PLEOSDRAFT_1091136, Acetyl-coenzyme A synthetase in Pleurotus ostreatus

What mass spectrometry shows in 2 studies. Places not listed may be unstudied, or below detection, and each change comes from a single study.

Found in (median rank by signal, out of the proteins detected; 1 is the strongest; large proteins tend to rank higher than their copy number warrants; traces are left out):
- cultured cells | no. 1100 of 3500 (2 studies, 780 to 1400)

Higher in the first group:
- Pleurotus ostreatus mycelium grown in submerged culture; xylose only vs glucose only as carbon source: 2.1× (n=2)
- Pleurotus ostreatus mycelium grown in submerged culture; 30% glucose/70% xylose vs glucose only as carbon source: 1.6× (n=2)